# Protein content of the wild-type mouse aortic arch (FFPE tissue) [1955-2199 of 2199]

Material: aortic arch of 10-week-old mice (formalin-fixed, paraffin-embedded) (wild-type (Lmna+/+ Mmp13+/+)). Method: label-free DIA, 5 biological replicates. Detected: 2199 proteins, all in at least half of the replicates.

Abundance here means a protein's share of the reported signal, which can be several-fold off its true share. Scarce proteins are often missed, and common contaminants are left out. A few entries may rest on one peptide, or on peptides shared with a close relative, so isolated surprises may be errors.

1955. Ndufa1 NADH dehydrogenase [ubiquinone] 1 alpha subcomplex subunit 1 [O35683]: 19 ppm, detected in 4 of 5
1956. Aldh18a1 Delta-1-pyrroline-5-carboxylate synthase [Q9Z110]: 19 ppm
1957. Xpo1 Exportin-1 [Q6P5F9]: 19 ppm
1958. Plod1 Procollagen-lysine,2-oxoglutarate 5-dioxygenase 1 [Q9R0E2]: 19 ppm
1959. Cnpy4 Protein canopy homolog 4 [Q8BQ47]: 19 ppm
1960. Serpinf2 Alpha-2-antiplasmin [Q61247]: 19 ppm, detected in 4 of 5
1961. P01878 Ig alpha chain C region: 19 ppm, detected in 3 of 5
1962. Bag6 Large proline-rich protein BAG6 [Q9Z1R2]: 19 ppm
1963. Ubap2l Ubiquitin-associated protein 2-like [Q80X50]: 19 ppm
1964. Ythdf3 YTH domain-containing family protein 3 [Q8BYK6]: 19 ppm, detected in 3 of 5
1965. Pabpn1 Polyadenylate-binding protein 2 [Q8CCS6]: 19 ppm
1966. Smu1 WD40 repeat-containing protein SMU1 [Q3UKJ7]: 19 ppm, detected in 4 of 5
1967. Tmed2 Transmembrane emp24 domain-containing protein 2 [Q9R0Q3]: 19 ppm
1968. Sun1 SUN domain-containing protein 1 [Q9D666]: 19 ppm
1969. Serf2 Small EDRK-rich factor 2 [P84102]: 19 ppm, detected in 4 of 5
1970. Gstk1 Glutathione S-transferase kappa 1 [Q9DCM2]: 18 ppm
1971. Chchd6 MICOS complex subunit Mic25 [Q91VN4]: 18 ppm
1972. Arl1 ADP-ribosylation factor-like protein 1 [P61211]: 18 ppm
1973. Cluh Clustered mitochondria protein homolog [Q5SW19]: 18 ppm
1974. Memo1 Protein MEMO1 [Q91VH6]: 18 ppm
1975. Myl7 Myosin regulatory light chain 2, atrial isoform [Q9QVP4]: 18 ppm, detected in 4 of 5
1976. Gk Glycerol kinase [Q64516]: 18 ppm, detected in 3 of 5
1977. Dock7 Dedicator of cytokinesis protein 7 [Q8R1A4]: 18 ppm
1978. Naa50 N-alpha-acetyltransferase 50 [Q6PGB6]: 18 ppm
1979. Epn2 Epsin-2 [Q8CHU3]: 18 ppm
1980. Tprg1l Tumor protein p63-regulated gene 1-like protein [Q9DBS2]: 18 ppm
1981. Sf3a1 Splicing factor 3A subunit 1 [Q8K4Z5]: 18 ppm
1982. Dhrs7b Dehydrogenase/reductase SDR family member 7B [Q99J47]: 17 ppm
1983. Cox17 Cytochrome c oxidase copper chaperone [P56394]: 17 ppm, detected in 3 of 5
1984. Vamp3 Vesicle-associated membrane protein 3 [P63024]: 17 ppm
1985. Lgmn Legumain [O89017]: 17 ppm
1986. Nlrx1 NLR family member X1 [Q3TL44]: 17 ppm
1987. Fbxo2 F-box only protein 2 [Q80UW2]: 17 ppm
1988. Abcb8 Mitochondrial potassium channel ATP-binding subunit [Q9CXJ4]: 17 ppm, detected in 4 of 5
1989. Slc1a5 Neutral amino acid transporter B(0) [P51912]: 17 ppm
1990. Sptb Spectrin beta chain, erythrocytic [P15508]: 17 ppm
1991. Tmed5 Transmembrane emp24 domain-containing protein 5 [Q9CXE7]: 17 ppm, detected in 4 of 5
1992. Cfb Complement factor B [P04186]: 17 ppm
1993. Ndufb1 NADH dehydrogenase [ubiquinone] 1 beta subcomplex subunit 1 [P0DN34]: 17 ppm
1994. Lsm8 U6 snRNA-associated Sm-like protein LSm8 [Q6ZWM4]: 17 ppm, detected in 4 of 5
1995. Mt-Cyb Cytochrome b [P00158]: 17 ppm
1996. Slc12a4 Solute carrier family 12 member 4 [Q9JIS8]: 17 ppm
1997. Gnb4 Guanine nucleotide-binding protein subunit beta-4 [P29387]: 17 ppm, detected in 4 of 5
1998. Ptma Prothymosin alpha [P26350]: 17 ppm
1999. Ero1a ERO1-like protein alpha [Q8R180]: 17 ppm
2000. Msi2 RNA-binding protein Musashi homolog 2 [Q920Q6]: 17 ppm
2001. Ctnnal1 Alpha-catulin [O88327]: 17 ppm
2002. Slc2a1 Solute carrier family 2, facilitated glucose transporter member 1 [P17809]: 17 ppm
2003. Lsm2 U6 snRNA-associated Sm-like protein LSm2 [O35900]: 17 ppm, detected in 4 of 5
2004. Czib CXXC motif containing zinc binding protein [Q8BHG2]: 17 ppm
2005. Gbp2 Guanylate-binding protein 2 [Q9Z0E6]: 17 ppm
2006. Isoc2a Isochorismatase domain-containing protein 2A [P85094]: 17 ppm
2007. Gpx7 Glutathione peroxidase 7 [Q99LJ6]: 17 ppm
2008. P4ha2 Prolyl 4-hydroxylase subunit alpha-2 [Q60716]: 17 ppm
2009. Usp9x Ubiquitin carboxyl-terminal hydrolase 9X [P70398]: 17 ppm
2010. Rbmxl1 RNA binding motif protein, X-linked-like-1 [Q91VM5]: 16 ppm
2011. Ctsc Dipeptidyl peptidase 1 [P97821]: 16 ppm, detected in 4 of 5
2012. Prps2 Ribose-phosphate pyrophosphokinase 2 [Q9CS42]: 16 ppm, detected in 4 of 5
2013. Ccdc80 Coiled-coil domain-containing protein 80 [Q8R2G6]: 16 ppm
2014. Napg Gamma-soluble NSF attachment protein [Q9CWZ7]: 16 ppm
2015. Tceal3 Transcription elongation factor A protein-like 3 [Q8R0A5]: 16 ppm, detected in 4 of 5
2016. Rcc2 Protein RCC2 [Q8BK67]: 16 ppm
2017. Ipo5 Importin-5 [Q8BKC5]: 16 ppm
2018. Prph Peripherin [P15331]: 16 ppm
2019. Ddx19a ATP-dependent RNA helicase DDX19A [Q61655]: 16 ppm, detected in 4 of 5
2020. Hras GTPase HRas [Q61411]: 16 ppm
2021. Bst2 Bone marrow stromal antigen 2 [Q8R2Q8]: 16 ppm, detected in 4 of 5
2022. Eif4g2 Eukaryotic translation initiation factor 4 gamma 2 [Q62448]: 16 ppm
2023. Pfn2 Profilin-2 [Q9JJV2]: 16 ppm, detected in 4 of 5
2024. Fdps Farnesyl pyrophosphate synthase [Q920E5]: 16 ppm
2025. Atg3 Ubiquitin-like-conjugating enzyme ATG3 [Q9CPX6]: 16 ppm
2026. Aamdc Mth938 domain-containing protein [Q8R0P4]: 16 ppm
2027. Plcb3 1-phosphatidylinositol 4,5-bisphosphate phosphodiesterase beta-3 [P51432]: 16 ppm
2028. Arhgef10 Rho guanine nucleotide exchange factor 10 [Q8C033]: 16 ppm
2029. Hsd11b1 11-beta-hydroxysteroid dehydrogenase 1 [P50172]: 16 ppm, detected in 4 of 5
2030. Actr10 Actin-related protein 10 [Q9QZB7]: 16 ppm
2031. Gmppa Mannose-1-phosphate guanylyltransferase regulatory subunit alpha [Q922H4]: 16 ppm
2032. Sh3kbp1 SH3 domain-containing kinase-binding protein 1 [Q8R550]: 16 ppm
2033. Tmem33 Transmembrane protein 33 [Q9CR67]: 15 ppm
2034. Acbd3 Golgi resident protein GCP60 [Q8BMP6]: 15 ppm
2035. Drg1 Developmentally-regulated GTP-binding protein 1 [P32233]: 15 ppm
2036. Srp14 Signal recognition particle 14 kDa protein [P16254]: 15 ppm
2037. Thrsp Thyroid hormone-inducible hepatic protein [Q62264]: 15 ppm
2038. Hp Haptoglobin [Q61646]: 15 ppm, detected in 4 of 5
2039. Upf1 Regulator of nonsense transcripts 1 [Q9EPU0]: 15 ppm
2040. Bhmt Betaine--homocysteine S-methyltransferase 1 [O35490]: 15 ppm, detected in 4 of 5
2041. Tubal3 Tubulin alpha chain-like 3 [Q3UX10]: 15 ppm
2042. Coasy Bifunctional coenzyme A synthase [Q9DBL7]: 15 ppm
2043. Cd81 CD81 antigen [P35762]: 15 ppm, detected in 4 of 5
2044. Q6PIU9 Uncharacterized protein FLJ45252 homolog: 15 ppm
2045. Gstt2 Glutathione S-transferase theta-2 [Q61133]: 15 ppm
2046. Ap1g1 AP-1 complex subunit gamma-1 [P22892]: 15 ppm
2047. Sparcl1 SPARC-like protein 1 [P70663]: 14 ppm
2048. Gys1 Glycogen [starch] synthase, muscle [Q9Z1E4]: 14 ppm
2049. Exoc7 Exocyst complex component 7 [O35250]: 14 ppm
2050. Prg2 Bone marrow proteoglycan [Q61878]: 14 ppm, detected in 4 of 5
2051. Uck1 Uridine-cytidine kinase 1 [P52623]: 14 ppm
2052. Rab4b Ras-related protein Rab-4B [Q91ZR1]: 14 ppm
2053. Hexa Beta-hexosaminidase subunit alpha [P29416]: 14 ppm
2054. Mavs Mitochondrial antiviral-signaling protein [Q8VCF0]: 14 ppm
2055. Agk Acylglycerol kinase, mitochondrial [Q9ESW4]: 14 ppm
2056. Slc35b2 Adenosine 3'-phospho 5'-phosphosulfate transporter 1 [Q91ZN5]: 14 ppm
2057. Tmem65 Transmembrane protein 65 [Q4VAE3]: 14 ppm
2058. Cad Multifunctional protein CAD [B2RQC6]: 13 ppm
2059. Adhfe1 Hydroxyacid-oxoacid transhydrogenase, mitochondrial [Q8R0N6]: 13 ppm
2060. Inpp1 Inositol polyphosphate 1-phosphatase [P49442]: 13 ppm
2061. Rhoc Rho-related GTP-binding protein RhoC [Q62159]: 13 ppm
2062. Tmtc1 Protein O-mannosyl-transferase TMTC1 [Q3UV71]: 13 ppm, detected in 3 of 5
2063. Ank1 Ankyrin-1 [Q02357]: 13 ppm
2064. Gphn Gephyrin [Q8BUV3]: 13 ppm
2065. Prp4k Serine/threonine-protein kinase PRP4 homolog [Q61136]: 13 ppm, detected in 4 of 5
2066. Habp4 Intracellular hyaluronan-binding protein 4 [Q9JKS5]: 13 ppm
2067. Coq7 NADPH-dependent 3-demethoxyubiquinone 3-hydroxylase, mitochondrial [P97478]: 13 ppm
2068. Mtco1 Cytochrome c oxidase subunit 1 [P00397]: 13 ppm, detected in 4 of 5
2069. Efl1 Elongation factor-like GTPase 1 [Q8C0D5]: 13 ppm
2070. Mpp1 55 kDa erythrocyte membrane protein [P70290]: 13 ppm
2071. Tmx2 Thioredoxin-related transmembrane protein 2 [Q9D710]: 13 ppm, detected in 4 of 5
2072. Myoz2 Myozenin-2 [Q9JJW5]: 13 ppm, detected in 4 of 5
2073. Pdgfrb Platelet-derived growth factor receptor beta [P05622]: 13 ppm
2074. Tapbp Tapasin [Q9R233]: 13 ppm
2075. Rasip1 Ras-interacting protein 1 [Q3U0S6]: 12 ppm
2076. Atp6v0a1 V-type proton ATPase 116 kDa subunit a 1 [Q9Z1G4]: 12 ppm
2077. Prkag1 5'-AMP-activated protein kinase subunit gamma-1 [O54950]: 12 ppm
2078. Nt5c3b 7-methylguanosine phosphate-specific 5'-nucleotidase [Q3UFY7]: 12 ppm
2079. Vbp1 Prefoldin subunit 3 [P61759]: 12 ppm
2080. Ppp5c Serine/threonine-protein phosphatase 5 [Q60676]: 12 ppm
2081. Pkn1 Serine/threonine-protein kinase N1 [P70268]: 12 ppm
2082. Tmem143 Transmembrane protein 143 [Q8VD26]: 12 ppm, detected in 4 of 5
2083. Fermt3 Fermitin family homolog 3 [Q8K1B8]: 12 ppm
2084. S100a9 Protein S100-A9 [P31725]: 12 ppm
2085. Abcf2 ATP-binding cassette sub-family F member 2 [Q99LE6]: 12 ppm
2086. Ctbp2 C-terminal-binding protein 2 [P56546]: 12 ppm
2087. Iigp1 Interferon-inducible GTPase 1 [Q9QZ85]: 11 ppm, detected in 4 of 5
2088. Ttll12 Tubulin--tyrosine ligase-like protein 12 [Q3UDE2]: 11 ppm
2089. Trnt1 CCA tRNA nucleotidyltransferase 1, mitochondrial [Q8K1J6]: 11 ppm, detected in 4 of 5
2090. Pdk4 [Pyruvate dehydrogenase (acetyl-transferring)] kinase isozyme 4, mitochondrial [O70571]: 11 ppm, detected in 4 of 5
2091. Ranbp3 Ran-binding protein 3 [Q9CT10]: 11 ppm
2092. Mogs Mannosyl-oligosaccharide glucosidase [Q80UM7]: 11 ppm
2093. Dhdh Trans-1,2-dihydrobenzene-1,2-diol dehydrogenase [Q9DBB8]: 11 ppm
2094. Fgf1 Fibroblast growth factor 1 [P61148]: 11 ppm
2095. Cstf1 Cleavage stimulation factor subunit 1 [Q99LC2]: 11 ppm, detected in 3 of 5
2096. Pnpla2 Patatin-like phospholipase domain-containing protein 2 [Q8BJ56]: 11 ppm, detected in 3 of 5
2097. Prrc1 Protein PRRC1 [Q3UPH1]: 11 ppm
2098. Snf8 Vacuolar-sorting protein SNF8 [Q9CZ28]: 11 ppm, detected in 4 of 5
2099. Ppp6c Serine/threonine-protein phosphatase 6 catalytic subunit [Q9CQR6]: 11 ppm
2100. Ptgr1 Prostaglandin reductase 1 [Q91YR9]: 11 ppm
2101. Tubb1 Tubulin beta-1 chain [A2AQ07]: 11 ppm
2102. Tsnax Translin-associated protein X [Q9QZE7]: 11 ppm
2103. Shmt1 Serine hydroxymethyltransferase, cytosolic [P50431]: 11 ppm, detected in 4 of 5
2104. Ankfy1 Rabankyrin-5 [Q810B6]: 11 ppm
2105. Snx4 Sorting nexin-4 [Q91YJ2]: 11 ppm
2106. Gas6 Growth arrest-specific protein 6 [Q61592]: 11 ppm
2107. Cdc26 Anaphase-promoting complex subunit CDC26 [Q99JP4]: 11 ppm
2108. Ctsh Pro-cathepsin H [P49935]: 11 ppm, detected in 4 of 5
2109. Abhd5 1-acylglycerol-3-phosphate O-acyltransferase ABHD5 [Q9DBL9]: 11 ppm, detected in 4 of 5
2110. Sdcbp Syntenin-1 [O08992]: 11 ppm
2111. Scfd1 Sec1 family domain-containing protein 1 [Q8BRF7]: 11 ppm
2112. Cpox Oxygen-dependent coproporphyrinogen-III oxidase, mitochondrial [P36552]: 10 ppm
2113. Bdh1 D-beta-hydroxybutyrate dehydrogenase, mitochondrial [Q80XN0]: 10 ppm, detected in 4 of 5
2114. Vcam1 Vascular cell adhesion protein 1 [P29533]: 10 ppm
2115. Apoa2 Apolipoprotein A-II [P09813]: 10 ppm
2116. Abcd3 ATP-binding cassette sub-family D member 3 [P55096]: 10 ppm
2117. Ecpas Proteasome adapter and scaffold protein ECM29 [Q6PDI5]: 10 ppm
2118. Stx5 Syntaxin-5 [Q8K1E0]: 10 ppm
2119. Get4 Golgi to ER traffic protein 4 homolog [Q9D1H7]: 10 ppm
2120. Atp6v1h V-type proton ATPase subunit H [Q8BVE3]: 9.9 ppm
2121. Lbh Protein LBH [Q9CX60]: 9.8 ppm, detected in 4 of 5
2122. Pitrm1 Presequence protease, mitochondrial [Q8K411]: 9.5 ppm
2123. Wbp11 WW domain-binding protein 11 [Q923D5]: 9.5 ppm, detected in 4 of 5
2124. Tnnt2 Troponin T, cardiac muscle [P50752]: 9.5 ppm
2125. Rp2 Protein XRP2 [Q9EPK2]: 9.3 ppm
2126. Irf2bpl Probable E3 ubiquitin-protein ligase IRF2BPL [Q8K3X4]: 9.2 ppm
2127. Slc16a1 Monocarboxylate transporter 1 [P53986]: 9.2 ppm, detected in 3 of 5
2128. Tusc1 Tumor suppressor candidate gene 1 protein homolog [Q673H1]: 9.2 ppm, detected in 4 of 5
2129. Mbp Myelin basic protein [P04370]: 9 ppm, detected in 4 of 5
2130. Glyr1 Cytokine-like nuclear factor N-PAC [Q922P9]: 9 ppm
2131. Rab31 Ras-related protein Rab-31 [Q921E2]: 8.9 ppm
2132. Isg15 Ubiquitin-like protein ISG15 [Q64339]: 8.9 ppm, detected in 4 of 5
2133. Tpd52 Tumor protein D52 [Q62393]: 8.9 ppm
2134. Scpep1 Retinoid-inducible serine carboxypeptidase [Q920A5]: 8.8 ppm
2135. Atp5mk ATP synthase F(0) complex subunit k, mitochondrial [Q78IK2]: 8.6 ppm, detected in 3 of 5
2136. Wfdc1 WAP four-disulfide core domain protein 1 [Q9ESH5]: 8.6 ppm
2137. Chmp1a Charged multivesicular body protein 1a [Q921W0]: 8.5 ppm
2138. Trim29 Tripartite motif-containing protein 29 [Q8R2Q0]: 8.4 ppm, detected in 4 of 5
2139. Golga2 Golgin subfamily A member 2 [Q921M4]: 8.3 ppm
2140. Sfrp1 Secreted frizzled-related protein 1 [Q8C4U3]: 8.2 ppm, detected in 4 of 5
2141. Fbl rRNA 2'-O-methyltransferase fibrillarin [P35550]: 8.2 ppm
2142. Lpl Lipoprotein lipase [P11152]: 8.2 ppm, detected in 4 of 5
2143. Ptges2 Prostaglandin E synthase 2 [Q8BWM0]: 8.1 ppm, detected in 4 of 5
2144. Ubqln2 Ubiquilin-2 [Q9QZM0]: 8 ppm, detected in 4 of 5
2145. Rbp4 Retinol-binding protein 4 [Q00724]: 7.8 ppm
2146. Cnot1 CCR4-NOT transcription complex subunit 1 [Q6ZQ08]: 7.6 ppm
2147. Srl Sarcalumenin [Q7TQ48]: 7.5 ppm
2148. Ifitm3 Interferon-induced transmembrane protein 3 [Q9CQW9]: 7.5 ppm, detected in 3 of 5
2149. Ptrh2 Peptidyl-tRNA hydrolase 2, mitochondrial [Q8R2Y8]: 7.4 ppm
2150. Psme3 Proteasome activator complex subunit 3 [P61290]: 7.3 ppm
2151. Lmf2 Lipase maturation factor 2 [Q8C3X8]: 7.3 ppm, detected in 4 of 5
2152. Golph3 Golgi phosphoprotein 3 [Q9CRA5]: 7.3 ppm
2153. Uaca Uveal autoantigen with coiled-coil domains and ankyrin repeats [Q8CGB3]: 6.5 ppm
2154. Aimp2 Aminoacyl tRNA synthase complex-interacting multifunctional protein 2 [Q8R010]: 6.4 ppm, detected in 4 of 5
2155. Greb1l GREB1-like protein [B9EJV3]: 6 ppm, detected in 3 of 5
2156. Ptbp2 Polypyrimidine tract-binding protein 2 [Q91Z31]: 5.9 ppm
2157. Smoc2 SPARC-related modular calcium-binding protein 2 [Q8CD91]: 5.9 ppm, detected in 3 of 5
2158. Dctn5 Dynactin subunit 5 [Q9QZB9]: 5.9 ppm
2159. Atp6v0c V-type proton ATPase 16 kDa proteolipid subunit c [P63082]: 5.8 ppm, detected in 4 of 5
2160. Tmed1 Transmembrane emp24 domain-containing protein 1 [Q3V009]: 5.6 ppm, detected in 4 of 5
2161. Zbtb8os Protein archease [Q505B7]: 5.6 ppm, detected in 3 of 5
2162. Zbtb20 Zinc finger and BTB domain-containing protein 20 [Q8K0L9]: 5.5 ppm
2163. Serping1 Plasma protease C1 inhibitor [P97290]: 5.5 ppm
2164. RO60 RNA-binding protein Ro60 [O08848]: 5.3 ppm, detected in 4 of 5
2165. Plekhf1 Pleckstrin homology domain-containing family F member 1 [Q3TB82]: 5.3 ppm, detected in 4 of 5
2166. Map2k2 Dual specificity mitogen-activated protein kinase kinase 2 [Q63932]: 5.1 ppm, detected in 3 of 5
2167. Dera Deoxyribose-phosphate aldolase [Q91YP3]: 5.1 ppm, detected in 3 of 5
2168. Fam234a Protein FAM234A [Q8C0Z1]: 5.1 ppm, detected in 3 of 5
2169. Hint3 Adenosine 5'-monophosphoramidase HINT3 [Q9CPS6]: 5 ppm, detected in 4 of 5
2170. Tnnc2 Troponin C, skeletal muscle [P20801]: 5 ppm, detected in 3 of 5
2171. Sdhc Succinate dehydrogenase cytochrome b560 subunit, mitochondrial [Q9CZB0]: 5 ppm, detected in 3 of 5
2172. Itih2 Inter-alpha-trypsin inhibitor heavy chain H2 [Q61703]: 5 ppm, detected in 3 of 5
2173. Ces1c Carboxylesterase 1C [P23953]: 4.9 ppm, detected in 3 of 5
2174. Pof1b Protein POF1B [Q8K4L4]: 4.8 ppm, detected in 3 of 5
2175. Fuom Fucose mutarotase [Q8R2K1]: 4.7 ppm, detected in 4 of 5
2176. Bcs1l Mitochondrial chaperone BCS1 [Q9CZP5]: 4.6 ppm, detected in 4 of 5
2177. Nupr1 Nuclear protein 1 [Q9WTK0]: 4.4 ppm
2178. Smarca2 SWI/SNF-related matrix-associated actin-dependent regulator of chromatin subfamily A member 2 [Q6DIC0]: 4.3 ppm, detected in 4 of 5
2179. Clpx ATP-dependent clpX-like chaperone, mitochondrial [Q9JHS4]: 4.1 ppm, detected in 3 of 5
2180. Snrpf Small nuclear ribonucleoprotein F [P62307]: 4 ppm, detected in 3 of 5
2181. Cd151 CD151 antigen [O35566]: 4 ppm
2182. Nploc4 Nuclear protein localization protein 4 homolog [P60670]: 4 ppm, detected in 4 of 5
2183. Fam118a Protein FAM118A [Q91YN1]: 3.8 ppm, detected in 3 of 5
2184. Vwa1 von Willebrand factor A domain-containing protein 1 [Q8R2Z5]: 3.5 ppm, detected in 3 of 5
2185. Rnase4 Ribonuclease 4 [Q9JJH1]: 3.3 ppm, detected in 3 of 5
2186. Txnrd2 Thioredoxin reductase 2, mitochondrial [Q9JLT4]: 3.2 ppm, detected in 4 of 5
2187. Jagn1 Protein jagunal homolog 1 [Q5XKN4]: 3.2 ppm, detected in 3 of 5
2188. Rhob Rho-related GTP-binding protein RhoB [P62746]: 3.2 ppm, detected in 3 of 5
2189. Pfdn5 Prefoldin subunit 5 [Q9WU28]: 2.4 ppm, detected in 4 of 5
2190. Stx16 Syntaxin-16 [Q8BVI5]: 2.3 ppm, detected in 4 of 5
2191. Mbl2 Mannose-binding protein C [P41317]: 2.2 ppm, detected in 3 of 5
2192. Inpp4a Inositol polyphosphate-4-phosphatase type I A [Q9EPW0]: 2.1 ppm, detected in 3 of 5
2193. S100a1 Protein S100-A1 [P56565]: 1.8 ppm, detected in 3 of 5
2194. Agpat1 1-acyl-sn-glycerol-3-phosphate acyltransferase alpha [O35083]: 1.8 ppm, detected in 4 of 5
2195. Mboat7 Membrane-bound acylglycerophosphatidylinositol O-acyltransferase MBOAT7 [Q8CHK3]: 1.6 ppm, detected in 3 of 5
2196. Rrm1 Ribonucleoside-diphosphate reductase large subunit [P07742]: 1.4 ppm, detected in 3 of 5
2197. Fv4 MLV-related proviral Env polyprotein [P10404]: 1.4 ppm, detected in 4 of 5
2198. Dclk1 Serine/threonine-protein kinase DCLK1 [Q9JLM8]: 1.3 ppm, detected in 3 of 5
2199. Fadd FAS-associated death domain protein [Q61160]: 0.55 ppm, detected in 3 of 5